## SDH1-1 Succinate dehydrogenase [ubiquinone] flavoprotein subunit 1, mitochondrial in Arabidopsis thaliana

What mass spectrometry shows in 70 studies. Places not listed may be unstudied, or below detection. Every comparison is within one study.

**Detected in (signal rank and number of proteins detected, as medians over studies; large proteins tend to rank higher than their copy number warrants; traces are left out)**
mature pollen; rank 180 of 3700 (1 study)
cell suspension culture; rank 250 of 4800 (1 study)
root; rank 270 of 5700 (6 studies, 150 to 420)
embryo; rank 250 of 1900 (1 study)
leaf trichomes; rank 190 of 940 (1 study)
dry seed; rank 330 of 2800 (1 study)
cultured cells; rank 380 of 3500 (3 studies, 99 to 490)
leaf epidermis; rank 500 of 3700 (1 study)
leaf epidermis (Arabidopsis thaliana with Fusarium graminearum); rank 550 of 3600 (1 study)
seedling; rank 800 of 3800 (21 studies, middle half 480 to 1000)
seedling (Arabidopsis thaliana with Actinacidiphila cocklensis); rank 640 of 2400 (1 study)
seed; rank 510 of 1400 (3 studies, 370 to 560)
leaf; rank 710 of 2800 (11 studies, middle half 660 to 830)
seedling (Arabidopsis thaliana with Actinacidiphila bryophytorum); rank 740 of 2400 (1 study)
shoot; rank 1100 of 4400 (5 studies, 570 to 1200)
rosette; rank 930 of 3100 (4 studies, 510 to 1400)
whole plant; rank 1200 of 4600 (5 studies, 420 to 5200)

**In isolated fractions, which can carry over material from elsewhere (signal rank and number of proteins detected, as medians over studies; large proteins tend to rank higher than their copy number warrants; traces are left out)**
pollen, mitochondria; rank 49 of 880 (1 study)
hypocotyl, cytosol; rank 150 of 2900 (1 study)
cell suspension culture, soluble fraction; rank 620 of 6000 (1 study)
seed, monosomes; rank 750 of 6300 (1 study)
leaf, membranes; rank 500 of 2600 (1 study)
leaf, thylakoid membranes; rank 320 of 1100 (1 study)
chloroplasts; rank 640 of 3700 (1 study)
inflorescence, nuclei-enriched extract; rank 630 of 3200 (1 study)
seed, polysomes; rank 810 of 5300 (1 study)
root, plasma membrane; rank 1100 of 4800 (1 study)

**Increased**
combined high light and chilling stress (72 h) vs control conditions, in Col-0 — rosette leaves of Arabidopsis thaliana Col-0 plants — 1.6× (n=3)
hypk-3 mutant vs wild type — leaves of Arabidopsis thaliana plants — 1.5× (n=3)
G. diazotrophicus PAL5 volatiles (21 days) vs no volatiles — roots of Arabidopsis thaliana seedlings — 2.4× (n=3)
gun1-101 clpc1 double mutant (20 days) vs wild type (11 days) — seedlings of Arabidopsis thaliana Col-0 — 1.6× (n=3)
150 mM NaCl for 2 days vs untreated, in Col-0 — seedlings of Arabidopsis thaliana Col-0 — 2.4× (n=3)
rof1 rof2 double mutant vs wild type, both at 22 °C — rof1 rof2 double mutant Arabidopsis thaliana seedlings vs wild-type Arabidopsis thaliana seedlings — 1.7× (n=3)
lincomycin vs untreated, in Col-0 — 6-day-old Arabidopsis thaliana Col-0 seedlings — 2× (n=3)
lincomycin vs untreated, in gun1-102 mutant — 6-day-old Arabidopsis thaliana gun1-102 mutant seedlings — 1.6× (n=3)
var1-1 mutant vs wild type, under cold stress at 12 °C — whole Arabidopsis thaliana plants — 2.3× (n=3)
proUBQ10::sfGFP-MfnG (OMY-producing) vs wild type — shoots of 14-day-old Arabidopsis thaliana seedlings grown on MS Gelzan plates — 1.5× (n=3)
nitrogen starvation vs control with nitrogen, in atg7 knockout — Arabidopsis thaliana plants — 1.5× (n=4)

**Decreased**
72 h vs 48 h after imbibition — seeds of Arabidopsis thaliana Col-0 — 2.7× (n=3)
96 h white light vs 0 h (etiolated) — whole seedlings of Arabidopsis thaliana Col-0 grown 3 days in the dark — 1.5× (n=3)

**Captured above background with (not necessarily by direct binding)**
IMTACT affinity-purified vs crude mitochondrial fraction, flower buds — mitochondria from flower buds of Arabidopsis thaliana expressing the IMTACT construct — 2× (n=4)
K48-linked tetraubiquitin pull-down vs monoubiquitin — pull-downs from leaves of four-week-old Arabidopsis thaliana plants 24 h after inoculation with Pseudomonas syringae pv. maculicola ES4326 — 2× (n=3)
K48-linked tetraubiquitin pull-down vs monoubiquitin — pull-downs from leaves of four-week-old Arabidopsis thaliana plants 24 h after spraying with 0.5 mM salicylic acid — 2.4× (n=3)
MTF BirA mitochondrial pull-down vs wild-type control pull-down — streptavidin pull-downs of mitochondria from Arabidopsis thaliana root cell cultures — 2.1× (n=3)
mRACE pull-down of MTF-labelled mitochondria vs wild-type negative control, root cultures — mRACE affinity purifications from Arabidopsis thaliana root cultures — 2.1× (n=3)
mRACE pull-down of MTF-labelled mitochondria vs wild-type negative control, seedlings — mRACE affinity purifications from seedlings of Arabidopsis thaliana — 2.1× (n=4)
Turbo-FMT pull-down vs Turbo-YFP pull-down — streptavidin pull-downs of biotinylated proteins from Arabidopsis thaliana seedlings — 7.2× (n=3)